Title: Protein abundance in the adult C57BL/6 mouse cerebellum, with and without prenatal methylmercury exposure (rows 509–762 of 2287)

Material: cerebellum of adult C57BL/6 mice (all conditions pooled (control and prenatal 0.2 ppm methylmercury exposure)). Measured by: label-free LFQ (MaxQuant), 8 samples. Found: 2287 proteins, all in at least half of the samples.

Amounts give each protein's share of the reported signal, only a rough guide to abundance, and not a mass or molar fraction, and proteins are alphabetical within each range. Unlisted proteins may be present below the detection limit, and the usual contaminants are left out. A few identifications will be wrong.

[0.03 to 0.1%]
{"gene": "Adam22", "protein": "Disintegrin and metalloproteinase domain-containing protein 22"}
{"gene": "Ahcyl2", "protein": "Putative adenosylhomocysteinase 3"}
{"gene": "Arpc2", "protein": "Actin-related protein 2/3 complex subunit 2"}
{"gene": "Arpc4", "protein": "Actin-related protein 2/3 complex subunit 4"}
{"gene": "Ca4", "protein": "Carbonic anhydrase 4"}
{"gene": "Cct7", "protein": "T-complex protein 1 subunit eta"}
{"gene": "Cdc37", "protein": "Hsp90 co-chaperone Cdc37"}
{"gene": "Cfl2", "protein": "Cofilin-2"}
{"gene": "Cirbp", "protein": "Cold-inducible RNA-binding protein"}
{"gene": "Ctbp1", "protein": "C-terminal-binding protein 1"}
{"gene": "Dlg2", "protein": "Disks large homolog 2"}
{"gene": "Dnaja2", "protein": "DnaJ homolog subfamily A member 2"}
{"gene": "Gja1", "protein": "Gap junction alpha-1 protein"}
{"gene": "Glod4", "protein": "Glyoxalase domain-containing protein 4"}
{"gene": "Grb2", "protein": "Growth factor receptor-bound protein 2"}
{"gene": "Hnrnpul2", "protein": "Heterogeneous nuclear ribonucleoprotein U-like protein 2"}
{"gene": "Hpca", "protein": "Neuron-specific calcium-binding protein hippocalcin"}
{"gene": "Hras", "protein": "GTPase HRas"}
{"gene": "Lap3", "protein": "Cytosol aminopeptidase"}
{"gene": "Ndufa6", "protein": "NADH dehydrogenase [ubiquinone] 1 alpha subcomplex subunit 6"}
{"gene": "Ndufb7", "protein": "NADH dehydrogenase [ubiquinone] 1 beta subcomplex subunit 7"}
{"gene": "Nherf1", "protein": "Na(+)/H(+) exchange regulatory cofactor NHE-RF1"}
{"gene": "Npepps", "protein": "Puromycin-sensitive aminopeptidase"}
{"gene": "Pak1", "protein": "Serine/threonine-protein kinase PAK 1"}
{"gene": "Plec", "protein": "Plectin"}
{"gene": "Purb", "protein": "Transcriptional regulator protein Pur-beta"}
{"gene": "Ranbp1", "protein": "Ran-specific GTPase-activating protein"}
{"gene": "Rpl19", "protein": "Large ribosomal subunit protein eL19"}
{"gene": "Rps10", "protein": "Small ribosomal subunit protein eS10"}
{"gene": "Syncrip", "protein": "Heterogeneous nuclear ribonucleoprotein Q"}
{"gene": "Timm13", "protein": "Mitochondrial import inner membrane translocase subunit Tim13"}
{"gene": "Tollip", "protein": "Toll-interacting protein"}
{"gene": "Vamp2", "protein": "Vesicle-associated membrane protein 2"}
{"gene": "Vps35", "protein": "Vacuolar protein sorting-associated protein 35"}

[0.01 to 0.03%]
{"gene": "Aak1", "description": "AP2-associated protein kinase 1"}
{"gene": "Abi1", "description": "Abl interactor 1"}
{"gene": "Ablim1", "description": "Actin-binding LIM protein 1"}
{"gene": "Acot11", "description": "Acyl-coenzyme A thioesterase 11"}
{"gene": "Acot13", "description": "Acyl-coenzyme A thioesterase 13"}
{"gene": "Acp1", "description": "Low molecular weight phosphotyrosine protein phosphatase"}
{"gene": "Acsl6", "description": "Long-chain-fatty-acid--CoA ligase 6"}
{"gene": "Actn4", "description": "Alpha-actinin-4"}
{"gene": "Actr1a", "description": "Alpha-centractin"}
{"gene": "Add2", "description": "Beta-adducin"}
{"gene": "Add3", "description": "Gamma-adducin"}
{"gene": "Adss2", "description": "Adenylosuccinate synthetase isozyme 2"}
{"gene": "Ahcy", "description": "Adenosylhomocysteinase"}
{"gene": "Ahsa1", "description": "Activator of 90 kDa heat shock protein ATPase homolog 1"}
{"gene": "Akr7a2", "description": "Aflatoxin B1 aldehyde reductase member 2"}
{"gene": "Aldh7a1", "description": "Alpha-aminoadipic semialdehyde dehydrogenase"}
{"gene": "Alyref", "description": "THO complex subunit 4"}
{"gene": "Ank1", "description": "Ankyrin-1"}
{"gene": "Anp32e", "description": "Acidic leucine-rich nuclear phosphoprotein 32 family member E"}
{"gene": "Ap1b1", "description": "AP-1 complex subunit beta-1"}
{"gene": "Apoa1", "description": "Apolipoprotein A-I"}
{"gene": "Apoe", "description": "Apolipoprotein E"}
{"gene": "App", "description": "Amyloid-beta precursor protein"}
{"gene": "Arf5", "description": "ADP-ribosylation factor 5"}
{"gene": "Arfgap1", "description": "ADP-ribosylation factor GTPase-activating protein 1"}
{"gene": "Arl3", "description": "ADP-ribosylation factor-like protein 3"}
{"gene": "Arpc5l", "description": "Actin-related protein 2/3 complex subunit 5-like protein"}
{"gene": "Atp2a3", "description": "Sarcoplasmic/endoplasmic reticulum calcium ATPase 3"}
{"gene": "Atp6v1f", "description": "V-type proton ATPase subunit F"}
{"gene": "Bag4", "description": "BAG family molecular chaperone regulator 4"}
{"gene": "Bles03", "description": "UPF0696 protein C11orf68 homolog"}
{"gene": "Bphl", "description": "Serine hydrolase BPHL"}
{"gene": "C1qb", "description": "Complement C1q subcomponent subunit B"}
{"gene": "Cadm2", "description": "Cell adhesion molecule 2"}
{"gene": "Camk4", "description": "Calcium/calmodulin-dependent protein kinase type IV"}
{"gene": "Cap1", "description": "Adenylyl cyclase-associated protein 1"}
{"gene": "Cap2", "description": "Adenylyl cyclase-associated protein 2"}
{"gene": "Caprin1", "description": "Caprin-1"}
{"gene": "Cct4", "description": "T-complex protein 1 subunit delta"}
{"gene": "Cct5", "description": "T-complex protein 1 subunit epsilon"}
{"gene": "Cdk5", "description": "Cyclin-dependent kinase 5"}
{"gene": "Cend1", "description": "Cell cycle exit and neuronal differentiation protein 1"}
{"gene": "Cenpv", "description": "Centromere protein V"}
{"gene": "Ckap5", "description": "Cytoskeleton-associated protein 5"}
{"gene": "Clasp2", "description": "CLIP-associating protein 2"}
{"gene": "Clic4", "description": "Chloride intracellular channel protein 4"}
{"gene": "Cndp2", "description": "Cytosolic non-specific dipeptidase"}
{"gene": "Cntn2", "description": "Contactin-2"}
{"gene": "Coro1a", "description": "Coronin-1A"}
{"gene": "Coro1b", "description": "Coronin-1B"}
{"gene": "Crk", "description": "Adapter molecule crk"}
{"gene": "Cryab", "description": "Alpha-crystallin B chain"}
{"gene": "Csnk2a1", "description": "Casein kinase II subunit alpha"}
{"gene": "Cstb", "description": "Cystatin-B"}
{"gene": "Ctnnb1", "description": "Catenin beta-1"}
{"gene": "Ctsb", "description": "Cathepsin B"}
{"gene": "Cyb5b", "description": "Cytochrome b5 type B"}
{"gene": "Cyb5r3", "description": "NADH-cytochrome b5 reductase 3"}
{"gene": "Cyfip2", "description": "Cytoplasmic FMR1-interacting protein 2"}
{"gene": "Cyrib", "description": "CYFIP-related Rac1 interactor B"}
{"gene": "Dazap1", "description": "DAZ-associated protein 1"}
{"gene": "Dbnl", "description": "Drebrin-like protein"}
{"gene": "Dctn1", "description": "Dynactin subunit 1"}
{"gene": "Dctn2", "description": "Dynactin subunit 2"}
{"gene": "Ddx17", "description": "Probable ATP-dependent RNA helicase DDX17"}
{"gene": "Dgkz", "description": "Diacylglycerol kinase zeta"}
{"gene": "Dhx9", "description": "ATP-dependent RNA helicase A"}
{"gene": "Dlg1", "description": "Disks large homolog 1"}
{"gene": "Dnaja1", "description": "DnaJ homolog subfamily A member 1"}
{"gene": "Dnajc5", "description": "DnaJ homolog subfamily C member 5"}
{"gene": "Dnajc6", "description": "Auxilin"}
{"gene": "Dpysl3", "description": "Dihydropyrimidinase-related protein 3"}
{"gene": "Dpysl5", "description": "Dihydropyrimidinase-related protein 5"}
{"gene": "Dync1li2", "description": "Cytoplasmic dynein 1 light intermediate chain 2"}
{"gene": "Dynlrb1", "description": "Dynein light chain roadblock-type 1"}
{"gene": "Eef1d", "description": "Elongation factor 1-delta"}
{"gene": "Ehd3", "description": "EH domain-containing protein 3"}
{"gene": "Eif4b", "description": "Eukaryotic translation initiation factor 4B"}
{"gene": "Elob", "description": "Elongin-B"}
{"gene": "Endod1", "description": "Endonuclease domain-containing 1 protein"}
{"gene": "Epb41l1", "description": "Band 4.1-like protein 1"}
{"gene": "Erh", "description": "Enhancer of rudimentary homolog"}
{"gene": "Erlin2", "description": "Erlin-2"}
{"gene": "Erp44", "description": "Endoplasmic reticulum resident protein 44"}
{"gene": "Ewsr1", "description": "RNA-binding protein EWS"}
{"gene": "Fasn", "description": "Fatty acid synthase"}
{"gene": "Gabra1/Gabra2", "description": "Gamma-aminobutyric acid receptor subunit alpha-1"}
{"gene": "Gabrb2/Gabrb1", "description": "Gamma-aminobutyric acid receptor subunit beta-2"}
{"gene": "Gmfb", "description": "Glia maturation factor beta"}
{"gene": "Gna13", "description": "Guanine nucleotide-binding protein subunit alpha-13"}
{"gene": "Gnb5", "description": "Guanine nucleotide-binding protein subunit beta-5"}
{"gene": "Gphn", "description": "Gephyrin"}
{"gene": "Gprin1", "description": "G protein-regulated inducer of neurite outgrowth 1"}
{"gene": "Gpx4", "description": "Phospholipid hydroperoxide glutathione peroxidase GPX4"}
{"gene": "Grhpr", "description": "Glyoxylate reductase/hydroxypyruvate reductase"}
{"gene": "Gsta4", "description": "Glutathione S-transferase A4"}
{"gene": "Hapln1", "description": "Hyaluronan and proteoglycan link protein 1"}
{"gene": "Hprt1", "description": "Hypoxanthine-guanine phosphoribosyltransferase"}
{"gene": "Hspa12a", "description": "Heat shock 70 kDa protein 12A"}
{"gene": "Idh1", "description": "Isocitrate dehydrogenase [NADP] cytoplasmic"}
{"gene": "Inpp1", "description": "Inositol polyphosphate 1-phosphatase"}
{"gene": "Kcnc3", "description": "Voltage-gated potassium channel KCNC3"}
{"gene": "Kcnd2", "description": "A-type voltage-gated potassium channel KCND2"}
{"gene": "Kcnj10", "description": "ATP-sensitive inward rectifier potassium channel 10"}
{"gene": "Khsrp", "description": "Far upstream element-binding protein 2"}
{"gene": "Kiaa0513", "description": "Uncharacterized protein KIAA0513"}
{"gene": "Kif5c", "description": "Kinesin heavy chain isoform 5C"}
{"gene": "Kras", "description": "GTPase KRas"}
{"gene": "Letm1", "description": "Mitochondrial proton/calcium exchanger protein"}
{"gene": "Lin7a", "description": "Protein lin-7 homolog A"}
{"gene": "Maoa", "description": "Amine oxidase [flavin-containing] A"}
{"gene": "Mecp2", "description": "Methyl-CpG-binding protein 2"}
{"gene": "Mocs3", "description": "Adenylyltransferase and sulfurtransferase MOCS3"}
{"gene": "Mpc2", "description": "Mitochondrial pyruvate carrier 2"}
{"gene": "Mpp2", "description": "MAGUK p55 subfamily member 2"}
{"gene": "Mpst", "description": "3-mercaptopyruvate sulfurtransferase"}
{"gene": "Mtarc2", "description": "Mitochondrial amidoxime reducing component 2"}
{"gene": "Mtpn", "description": "Myotrophin"}
{"gene": "Myl12b", "description": "Myosin regulatory light chain 12B"}
{"gene": "Napa", "description": "Alpha-soluble NSF attachment protein"}
{"gene": "Ncdn", "description": "Neurochondrin"}
{"gene": "Ndrg1", "description": "Protein NDRG1"}
{"gene": "Ndrg4", "description": "Protein NDRG4"}
{"gene": "Ndufa7", "description": "NADH dehydrogenase [ubiquinone] 1 alpha subcomplex subunit 7"}
{"gene": "Necap1", "description": "Adaptin ear-binding coat-associated protein 1"}
{"gene": "Neo1", "description": "Neogenin"}
{"gene": "Nipsnap2", "description": "Protein NipSnap homolog 2"}
{"gene": "Nono", "description": "Non-POU domain-containing octamer-binding protein"}
{"gene": "Nsfl1c", "description": "NSFL1 cofactor p47"}
{"gene": "Omg", "description": "Oligodendrocyte-myelin glycoprotein"}
{"gene": "Otub1", "description": "Ubiquitin thioesterase OTUB1"}
{"gene": "Pa2g4", "description": "Proliferation-associated protein 2G4"}
{"gene": "Pak2", "description": "Serine/threonine-protein kinase PAK 2"}
{"gene": "Pals2", "description": "Protein PALS2"}
{"gene": "Pdia4", "description": "Protein disulfide-isomerase A4"}
{"gene": "Pdia6", "description": "Protein disulfide-isomerase A6"}
{"gene": "Pdxp", "description": "Chronophin"}
{"gene": "Phb1", "description": "Prohibitin 1"}
{"gene": "Phpt1", "description": "14 kDa phosphohistidine phosphatase"}
{"gene": "Phyhip", "description": "Phytanoyl-CoA hydroxylase-interacting protein"}
{"gene": "Pip4k2a", "description": "Phosphatidylinositol 5-phosphate 4-kinase type-2 alpha"}
{"gene": "Pip4k2b", "description": "Phosphatidylinositol 5-phosphate 4-kinase type-2 beta"}
{"gene": "Ppa1", "description": "Inorganic pyrophosphatase"}
{"gene": "Ppid", "description": "Peptidyl-prolyl cis-trans isomerase D"}
{"gene": "Ppp1cb", "description": "Serine/threonine-protein phosphatase PP1-beta catalytic subunit"}
{"gene": "Ppp1cc", "description": "Serine/threonine-protein phosphatase PP1-gamma catalytic subunit"}
{"gene": "Ppp1r1b", "description": "Protein phosphatase 1 regulatory subunit 1B"}
{"gene": "Prkacb", "description": "cAMP-dependent protein kinase catalytic subunit beta"}
{"gene": "Prkcb", "description": "Protein kinase C beta type"}
{"gene": "Prkcsh", "description": "Glucosidase 2 subunit beta"}
{"gene": "Prnp", "description": "Major prion protein"}
{"gene": "Prpf19", "description": "Pre-mRNA-processing factor 19"}
{"gene": "Psat1", "description": "Phosphoserine aminotransferase"}
{"gene": "Psma1", "description": "Proteasome subunit alpha type-1"}
{"gene": "Psmb1", "description": "Proteasome subunit beta type-1"}
{"gene": "Psmd4", "description": "26S proteasome non-ATPase regulatory subunit 4"}
{"gene": "Pspc1", "description": "Paraspeckle component 1"}
{"gene": "Ptpa", "description": "Serine/threonine-protein phosphatase 2A activator"}
{"gene": "Pzp", "description": "Pregnancy zone protein"}
{"gene": "Rab14", "description": "Ras-related protein Rab-14"}
{"gene": "Rab3c", "description": "Ras-related protein Rab-3C"}
{"gene": "Rab5c", "description": "Ras-related protein Rab-5C"}
{"gene": "Rbbp7/Rbbp4", "description": "Histone-binding protein RBBP7"}
{"gene": "Rbbp9", "description": "Serine hydrolase RBBP9"}
{"gene": "Rpl12", "description": "Large ribosomal subunit protein uL11"}
{"gene": "Rpl13a", "description": "Large ribosomal subunit protein uL13"}
{"gene": "Rpl18a", "description": "Large ribosomal subunit protein eL20"}
{"gene": "Rpl21", "description": "Large ribosomal subunit protein eL21"}
{"gene": "Rpl22", "description": "Large ribosomal subunit protein eL22"}
{"gene": "Rpl23", "description": "Large ribosomal subunit protein uL14"}
{"gene": "Rpl23a", "description": "Large ribosomal subunit protein uL23"}
{"gene": "Rpl28", "description": "Large ribosomal subunit protein eL28"}
{"gene": "Rpl30", "description": "Large ribosomal subunit protein eL30"}
{"gene": "Rpl35", "description": "Large ribosomal subunit protein uL29"}
{"gene": "Rpl36", "description": "Large ribosomal subunit protein eL36"}
{"gene": "Rplp0", "description": "Large ribosomal subunit protein uL10"}
{"gene": "Rplp1", "description": "Large ribosomal subunit protein P1"}
{"gene": "Rps14", "description": "Small ribosomal subunit protein uS11"}
{"gene": "Rps2", "description": "Small ribosomal subunit protein uS5"}
{"gene": "Rps28", "description": "Small ribosomal subunit protein eS28"}
{"gene": "Rps29", "description": "Small ribosomal subunit protein uS14"}
{"gene": "Rps3a", "description": "Small ribosomal subunit protein eS1"}
{"gene": "Rps5", "description": "Small ribosomal subunit protein uS7"}
{"gene": "Rtcb", "description": "RNA-splicing ligase RtcB homolog"}
{"gene": "Rtn3", "description": "Reticulon-3"}
{"gene": "Rtn4", "description": "Reticulon-4"}
{"gene": "Sacm1l", "description": "Phosphatidylinositol-3-phosphatase SAC1"}
{"gene": "Safb", "description": "Scaffold attachment factor B1"}
{"gene": "Sccpdh", "description": "Saccharopine dehydrogenase-like oxidoreductase"}
{"gene": "Septin2", "description": "Septin-2"}
{"gene": "Septin6", "description": "Septin-6"}
{"gene": "Serbp1", "description": "SERPINE1 mRNA-binding protein 1"}
{"gene": "Serpina1d", "description": "Alpha-1-antitrypsin 1-4"}
{"gene": "Serpinb1a", "description": "Leukocyte elastase inhibitor A"}
{"gene": "Sfxn1", "description": "Sideroflexin-1"}
{"gene": "Sgip1", "description": "SH3-containing GRB2-like protein 3-interacting protein 1"}
{"gene": "Sh3gl1", "description": "Endophilin-A2"}
{"gene": "Slc12a2", "description": "Solute carrier family 12 member 2"}
{"gene": "Slc25a27", "description": "Mitochondrial uncoupling protein 4"}
{"gene": "Slc38a3", "description": "Sodium-coupled neutral amino acid transporter 3"}
{"gene": "Slc6a9", "description": "Sodium- and chloride-dependent glycine transporter 1"}
{"gene": "Smap1", "description": "Stromal membrane-associated protein 1"}
{"gene": "Sncg", "description": "Gamma-synuclein"}
{"gene": "Snrpd3", "description": "Small nuclear ribonucleoprotein Sm D3"}
{"gene": "Sv2b", "description": "Synaptic vesicle glycoprotein 2B"}
{"gene": "Tcp1", "description": "T-complex protein 1 subunit alpha"}
{"gene": "Tecr", "description": "Very-long-chain enoyl-CoA reductase"}
{"gene": "Timm50", "description": "Mitochondrial import inner membrane translocase subunit TIM50"}
{"gene": "Tln2", "description": "Talin-2"}
{"gene": "Tmx2", "description": "Thioredoxin-related transmembrane protein 2"}
{"gene": "Tspan2", "description": "Tetraspanin-2"}
{"gene": "Ttr", "description": "Transthyretin"}
{"gene": "Tuba8", "description": "Tubulin alpha-8 chain"}
{"gene": "Txnl1", "description": "Thioredoxin-like protein 1"}
{"gene": "U2af2", "description": "Splicing factor U2AF 65 kDa subunit"}
{"gene": "Ube2l3", "description": "Ubiquitin-conjugating enzyme E2 L3"}
{"gene": "Ube2m", "description": "NEDD8-conjugating enzyme Ubc12"}
{"gene": "Vapa", "description": "Vesicle-associated membrane protein-associated protein A"}
{"gene": "Vat1", "description": "Synaptic vesicle membrane protein VAT-1 homolog"}
{"gene": "Vps26b", "description": "Vacuolar protein sorting-associated protein 26B"}